## DDX19A – ATP-dependent RNA helicase DDX19A, Homo sapiens (entries 1 to 237 of 711)

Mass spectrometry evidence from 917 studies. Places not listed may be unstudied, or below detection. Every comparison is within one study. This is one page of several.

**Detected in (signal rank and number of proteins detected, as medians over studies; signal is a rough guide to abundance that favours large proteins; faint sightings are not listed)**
  circulating osteoprogenitor cells: rank 180 of 2900 (1 study)
  OCI-Ly1 cells: rank 320 of 7900 (1 study)
  NALM-6 cells: rank 360 of 8100 (1 study)
  Merkel cell carcinoma xenograft tumor (Homo sapiens with Mus musculus): rank 550 of 11000 (1 study)
  GP2d cells: rank 430 of 6200 (1 study)
  stem cell-derived cerebral organoids: rank 440 of 5600 (1 study)
  SiHa cells (Homo sapiens with Human papillomavirus type 16): rank 370 of 3900 (1 study)
  MEL202 R625G-DEG cells: rank 550 of 7900 (1 study)
  SW620 cells: rank 450 of 5000 (6 studies, 250 to 940)
  iPSC-derived cardioids: rank 440 of 4600 (1 study)
  KM12L4a cells: rank 490 of 5600 (1 study)
  LS1034 cells: rank 590 of 7900 (1 study)
  JJN-3 cells: rank 610 of 8400 (1 study)
  iPSC-derived astrocytes (Homo sapiens with JC polyomavirus): rank 600 of 7600 (1 study)
  pancreatic neuroendocrine neoplasm: rank 580 of 7000 (1 study)
  NCI-H1568 cells: rank 590 of 7200 (1 study)
  A-498 cells: rank 610 of 7400 (1 study)
  HFFF2 cells (Homo sapiens with Human betaherpesvirus 5): rank 590 of 6800 (1 study)
  RC-K8 cells: rank 640 of 7800 (1 study)
  OECM-1 cells: rank 600 of 6700 (1 study)
  HFFF2 cells: rank 620 of 6700 (1 study)
  WM239A cells: rank 650 of 7200 (1 study)
  MRC-5 cells (Homo sapiens with Simian adenovirus Y25 with Severe acute respiratory syndrome coronavirus 2): rank 610 of 5900 (1 study)
  RKO cells: rank 600 of 5600 (8 studies, middle half 530 to 750)
  lymphoma cell lines: rank 760 of 9100 (1 study)
  GSC456 glioblastoma stem cells: rank 670 of 7000 (1 study)
  Caco-2 cells (Homo sapiens with Severe acute respiratory syndrome coronavirus 2): rank 580 of 5200 (3 studies, 540 to 1400)
  SCaBER cells: rank 590 of 5400 (1 study)
  retinal pigment epithelium: rank 690 of 7100 (1 study)
  embryoid bodies: rank 700 of 7200 (1 study)
  LM2 cells: rank 720 of 7400 (1 study)
  JeKo-1 cells: rank 630 of 5500 (1 study)
  KBM-7 cells: rank 740 of 7500 (1 study)
  MD55A3 cells: rank 750 of 7700 (1 study)
  trophectoderm-like cells: rank 800 of 8600 (1 study)
  H460 cells: rank 700 of 6500 (1 study)
  MOLT-4 cells: rank 610 of 5000 (1 study)
  SW480 and SW620 cells: rank 530 of 3700 (1 study)
  BT-20 cells: rank 680 of 6000 (2 studies, 410 to 960)
  AC16 cells (Homo sapiens with Severe acute respiratory syndrome coronavirus 2): rank 590 of 4400 (1 study)
  Ishikawa cells: rank 730 of 6800 (1 study)
  U251 cells: rank 730 of 6600 (2 studies, 630 to 830)
  mammary epithelial and breast cancer cell lines: rank 590 of 4300 (1 study)
  A549-hACE2 cells (Homo sapiens with Severe acute respiratory syndrome coronavirus 2): rank 730 of 6700 (1 study)
  Patu-T cells: rank 470 of 2800 (1 study)
  anterior lens capsule: rank 670 of 5500 (1 study)
  A549-hACE2 cells: rank 740 of 6700 (1 study)
  luminal progenitor cells: rank 700 of 5800 (1 study)
  RPMI 8226 cells: rank 650 of 4900 (1 study)
  LN-229 cells: rank 510 of 2900 (1 study)
  A549 cells (Homo sapiens with Simian adenovirus Y25 with Severe acute respiratory syndrome coronavirus 2): rank 760 of 6400 (1 study)
  Ewing sarcoma cells: rank 820 of 7300 (1 study)
  T2 cells: rank 660 of 4700 (1 study)
  pleura: rank 720 of 5500 (1 study)
  kidney tubular epithelial cells: rank 920 of 9200 (1 study)
  H9 embryonic stem cells: rank 650 of 4600 (1 study)
  cultured cancer cells: rank 880 of 8300 (1 study)
  HLE-B3 cells: rank 660 of 4600 (1 study)
  midbrain organoids: rank 780 of 6300 (1 study)
  KG-1 cells: rank 760 of 6000 (1 study)
  HK-2 cells (Homo sapiens with Severe acute respiratory syndrome coronavirus 2): rank 660 of 4300 (1 study)
  SK-N-SH cells (Homo sapiens with Severe acute respiratory syndrome coronavirus 2): rank 690 of 4600 (1 study)
  A375 cells: rank 780 of 5900 (12 studies, middle half 710 to 1000)
  MAST109 cells: rank 960 of 8700 (1 study)
  PSN1 cells: rank 970 of 8900 (1 study)
  MFM223 and MDA-MB-231 cells: rank 860 of 6900 (1 study)
  SW480 cells: rank 900 of 7400 (6 studies, 420 to 1600)
  hematopoietic stem cells: rank 620 of 3500 (1 study)
  iPS cells: rank 650 of 3800 (4 studies, 330 to 1200)
  pluripotent stem cells: rank 790 of 5600 (1 study)
  lymphoblastoid cells: rank 640 of 3600 (2 studies, 500 to 770)
  low-grade serous ovarian carcinoma cell lines: rank 790 of 5500 (1 study)
  NB4 cells: rank 830 of 6000 (1 study)
  tumor pericytes: rank 810 of 5600 (1 study)
  peripheral blood mononuclear cells: rank 850 of 6100 (2 studies, 630 to 1100)
  KG-1a cells: rank 840 of 6000 (1 study)
  SK-N-BE(2) cells: rank 880 of 6600 (2 studies, 730 to 1000)
  iPSC-derived microglia: rank 900 of 6700 (2 studies, 610 to 1200)
  induced pluripotent stem cells: rank 950 of 7500 (16 studies, middle half 820 to 1100)
  SKOV3-IP1 cells: rank 870 of 6300 (1 study)
  urothelial tumoroids: rank 680 of 3800 (1 study)
  U2OS cells: rank 880 of 6400 (15 studies, middle half 650 to 2000)
  MRC-5 cells: rank 760 of 4700 (2 studies, 650 to 870)
  KM12SM cells: rank 910 of 6700 (1 study)
  EGI-1 cells: rank 850 of 5800 (1 study)
  THP-1 cells (Homo sapiens with Semliki Forest virus): rank 780 of 4900 (1 study)
  CD34+ hematopoietic stem/progenitor cells: rank 940 of 7000 (1 study)
  Mast97 cells: rank 1100 of 8700 (1 study)
  BJ-5ta cells: rank 910 of 6400 (1 study)
  SU-DIPGXIII cells: rank 590 of 2600 (1 study)
  A549 cells (Homo sapiens with Human adenovirus C serotype 5): rank 860 of 5600 (1 study)
  SET-2 cells: rank 900 of 5900 (1 study)
  CHLA-266 cells: rank 620 of 2700 (1 study)
  RPE1 cells: rank 650 of 3000 (3 studies, 530 to 1200)
  A2780 cells: rank 1000 of 7600 (2 studies, 1000 to 1100)
  iPSC-derived myoblasts: rank 910 of 5700 (1 study)
  A549 cells (Homo sapiens with Influenza A virus): rank 1100 of 8600 (3 studies, 890 to 1700)
  T-REx-293 cells: rank 870 of 5200 (1 study)
  colon cancer cells: rank 940 of 6100 (1 study)
  epithelial cells: rank 650 of 2900 (1 study)
  OCI cells: rank 650 of 2900 (1 study)
  SCC13 cells: rank 800 of 4400 (1 study)
  dental pulp stem cells: rank 800 of 4400 (1 study)
  KM12C cells: rank 1000 of 6800 (1 study)
  AsPC-1 cells: rank 1000 of 6700 (1 study)
  KCNR cells: rank 1200 of 8700 (1 study)
  iPSC-derived cardiac cells: rank 1000 of 6800 (1 study)
  imBMEP-A cells: rank 740 of 3500 (1 study)
  HCT116 cells: rank 960 of 6000 (23 studies, middle half 760 to 1300)
  KMS-34 cells: rank 850 of 4700 (1 study)
  induced neurons: rank 1100 of 7600 (3 studies, 910 to 4100)
  SEM cells: rank 1100 of 8100 (1 study)
  A549 cells: rank 1000 of 6300 (26 studies, middle half 850 to 1400)
  NCI-H2030 cells: rank 940 of 5600 (2 studies)
  Ramos cells: rank 850 of 4500 (5 studies, 410 to 1200)
  medulloblastoma tumor: rank 1100 of 8300 (1 study)
  pancreatic cancer cells: rank 1100 of 7000 (2 studies, 840 to 1300)
  SK-MEL-2 cells: rank 1000 of 6600 (1 study)
  endothelial cells: rank 840 of 4300 (1 study)
  iPSC-derived retinal pigment epithelium: rank 1100 of 7600 (1 study)
  iPSC-derived podocytes: rank 750 of 3400 (1 study)
  DKFZ-BT40 cells: rank 970 of 5600 (1 study)
  MIA PaCa-2 cells: rank 930 of 5200 (10 studies, middle half 840 to 1200)
  tumor: rank 1000 of 6200 (1 study)
  brain organoids (Homo sapiens with Oropouche virus): rank 940 of 5200 (1 study)
  OCI-AML2 cells: rank 1000 of 6100 (1 study)
  SD-1 cells: rank 980 of 5700 (1 study)
  HEK293T cells: rank 950 of 5400 (38 studies, middle half 590 to 1200)
  LN-18 cells: rank 620 of 2300 (1 study)
  UM-UC-3 cells: rank 840 of 4100 (2 studies, 740 to 940)
  HMy2.C1R cells: rank 1200 of 7700 (1 study)
  Panc 10.05 cells: rank 980 of 5500 (1 study)
  SiHa cells: rank 500 of 1400 (1 study)
  SK-N-BE(2) cells (Homo sapiens with Human alphaherpesvirus 3): rank 990 of 5600 (1 study)
  PLB-985 cells: rank 1000 of 5900 (1 study)
  VL-17A cells: rank 1000 of 6100 (1 study)
  C1R cells: rank 630 of 2200 (1 study)
  WaGa cells (Homo sapiens with Merkel cell polyomavirus): rank 860 of 4200 (1 study)
  kidney tubulointerstitium: rank 1100 of 6800 (1 study)
  hESC-derived organoids: rank 1100 of 7200 (1 study)
  TT cells: rank 1200 of 8100 (1 study)
  K562 cells: rank 1000 of 5900 (22 studies, middle half 620 to 1500)
  SW48 cells: rank 790 of 3400 (1 study)
  SK-N-SH cells (Homo sapiens with Japanese encephalitis virus): rank 770 of 3200 (1 study)
  neural progenitor cells: rank 1000 of 5700 (3 studies, 770 to 4000)
  liver sinusoidal endothelial cells: rank 1100 of 6800 (1 study)
  bladder cancer cell lines: rank 960 of 4900 (1 study)
  breast: rank 1100 of 5900 (1 study)
  HEL92.1.7 cells: rank 1100 of 5800 (1 study)
  cerebral organoids: rank 1100 of 6800 (3 studies, 1100 to 3400)
  SIG-M5 cells: rank 1100 of 5800 (1 study)
  microglia: rank 1200 of 7200 (1 study)
  EA.hy926 cells: rank 1200 of 7900 (2 studies, 780 to 1700)
  H1299 cells: rank 1200 of 7300 (3 studies, 830 to 2200)
  BT40 cells: rank 960 of 4600 (1 study)
  SK-N-SH cells (Homo sapiens with West Nile virus): rank 800 of 3200 (1 study)
  HL-60 cells: rank 1000 of 5400 (5 studies, 310 to 3100)
  skeletal muscle myotubes: rank 830 of 3400 (2 studies, 560 to 1100)
  T-ALL cells: rank 990 of 4800 (2 studies, 730 to 1200)
  iPSC-derived dopaminergic neurons: rank 1300 of 8800 (1 study)
  HUVEC: rank 1200 of 6500 (3 studies, 1100 to 2800)
  SKM-1 cells: rank 1100 of 6000 (1 study)
  SH-SY5Y cells: rank 1200 of 7500 (12 studies, middle half 850 to 1800)
  ERα-CALUX cells: rank 990 of 4700 (1 study)
  foreskin fibroblasts: rank 1000 of 4900 (2 studies, 600 to 1400)
  EOL-1 cells: rank 1100 of 5900 (1 study)
  EBC-1 cells: rank 1200 of 7100 (1 study)
  UT-7 cells: rank 1100 of 5900 (1 study)
  LS174T cells: rank 860 of 3500 (1 study)
  lentoid bodies: rank 1400 of 8700 (1 study)
  bone marrow stromal stem cells: rank 890 of 3700 (1 study)
  A549-ACE2 cells: rank 1000 of 5100 (3 studies, 840 to 2600)
  A375R cells: rank 1100 of 5600 (1 study)
  NCI-H1975 cells: rank 810 of 3000 (1 study)
  SW1463 cells: rank 1400 of 8600 (1 study)
  umbilical vein endothelial cells: rank 1100 of 5400 (5 studies, 590 to 1800)
  GAMG cells: rank 1200 of 7000 (2 studies, 1100 to 1300)
  HepG2 cells: rank 1200 of 7000 (16 studies, middle half 860 to 1300)
  MelJuso cells: rank 860 of 3400 (1 study)
  MV4-11 cells: rank 1200 of 6700 (5 studies, 1100 to 1500)
  urothelial tumor cells: rank 900 of 3700 (1 study)
  PL-21 cells: rank 1100 of 5700 (1 study)
  HEK293 cells: rank 1200 of 6000 (38 studies, middle half 900 to 1600)
  C-28/I2 cells: rank 930 of 3800 (1 study)
  small airway: rank 770 of 2600 (1 study)
  A549-ACE2 cells (Homo sapiens with Severe acute respiratory syndrome coronavirus 2): rank 1100 of 5200 (3 studies, 870 to 2200)
  brain microvascular endothelial cells: rank 1100 of 4900 (5 studies, 930 to 1800)
  iPSC-derived midbrain progenitor cells: rank 1200 of 6700 (1 study)
  THP-1 cells: rank 1000 of 4400 (13 studies, middle half 850 to 1300)
  frontal lobe: rank 820 of 3000 (1 study)
  myoblasts (Homo sapiens with Zika virus): rank 870 of 3300 (1 study)
  LP-1 cells: rank 1400 of 8100 (1 study)
  Expi293F cells: rank 880 of 3400 (1 study)
  OCI-AML3 cells: rank 1100 of 5100 (2 studies, 1000 to 1100)
  myoblasts: rank 890 of 3400 (1 study)
  gastric cancer cell lines: rank 1300 of 7500 (1 study)
  dermal lymphatic endothelial cells: rank 1000 of 4600 (1 study)
  DKFZ-BT66 cells: rank 1200 of 5700 (1 study)
  honeycomb cyst airway: rank 910 of 3500 (1 study)
  RS4;11 cells: rank 1200 of 5800 (1 study)
  OCI-AML5 cells: rank 1200 of 5900 (1 study)
  Ewing sarcoma xenograft tumors (Homo sapiens with Mus musculus): rank 1200 of 5600 (1 study)
  MCF-7 cells: rank 1100 of 5000 (27 studies, middle half 900 to 1400)
  KYSE-270 cells: rank 1400 of 8300 (1 study)
  internal thoracic artery endothelial cells: rank 860 of 3000 (1 study)
  H226 cells: rank 880 of 3100 (1 study)
  cortical organoids: rank 1100 of 4900 (4 studies, 470 to 2300)
  HEK293T cells (Homo sapiens with Severe acute respiratory syndrome coronavirus 2): rank 1100 of 5200 (1 study)
  MOLM-13 cells: rank 1200 of 5800 (3 studies, 1200 to 2000)
  MCF7-TR cells: rank 880 of 3100 (1 study)
  BE(2)-C cells: rank 1200 of 5400 (2 studies, 1000 to 1300)
  HAP1 cells: rank 1300 of 7200 (7 studies, 490 to 2000)
  tonsil: rank 1100 of 5000 (1 study)
  prefrontal cortex: rank 1500 of 8500 (1 study)
  HPNE cells: rank 1100 of 4900 (1 study)
  MM.1S cells: rank 1200 of 5600 (6 studies, 400 to 3600)
  ML-2 cells: rank 1200 of 5800 (1 study)
  neural stem cell spheroids: rank 820 of 2600 (1 study)
  SK-OV-3 cells: rank 990 of 3900 (3 studies, 630 to 1800)
  LM3 cells: rank 1200 of 5300 (1 study)
  SK-N-SH cells: rank 920 of 3300 (1 study)
  92-1 cells: rank 870 of 2900 (1 study)
  RCC4 cells: rank 1300 of 6300 (1 study)
  testis: rank 1200 of 5700 (1 study)
  embryonic stem cells: rank 1400 of 7100 (6 studies, 530 to 4700)
  A549-ACE2 cells (Homo sapiens with Severe acute respiratory syndrome-related coronavirus): rank 1100 of 4800 (1 study)
  SW1990 cells: rank 1400 of 7000 (1 study)
  mobilized peripheral blood CD34+ cells: rank 1500 of 8300 (1 study)
  CD4+ CAR-T cells: rank 1200 of 5100 (1 study)
  naive pluripotent stem cells: rank 1100 of 4300 (1 study)
  Jurkat cells: rank 1300 of 6300 (12 studies, middle half 1100 to 1800)
  prostate cancer cells: rank 1500 of 8400 (2 studies, 1300 to 1700)
  Kasumi-1 cells: rank 1100 of 4500 (3 studies, 730 to 2900)
  WPMY-1 cells: rank 910 of 3100 (1 study)
  monocyte-derived macrophages: rank 1300 of 5800 (5 studies, 910 to 2200)
  leukemic stem/progenitor cells: rank 1500 of 7800 (1 study)
  HT-29 cells: rank 1400 of 7100 (6 studies, 610 to 2100)